== Tb927.9.5900, glutamate dehydrogenase, Trypanosoma brucei ==

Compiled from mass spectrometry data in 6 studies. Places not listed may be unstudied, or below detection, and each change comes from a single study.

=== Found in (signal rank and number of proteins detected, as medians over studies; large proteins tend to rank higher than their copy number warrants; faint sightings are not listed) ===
- cultured cells	rank 130 of 3700 (4 studies, 35 to 600)
- bloodstream form	rank 440 of 3900 (1 study)

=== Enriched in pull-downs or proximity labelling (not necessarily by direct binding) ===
- TbVPS23 pull-down vs untagged control pull-down, in anti-GFP pull-downs from cryomilled Trypanosoma brucei cells: 3.1× (n=2)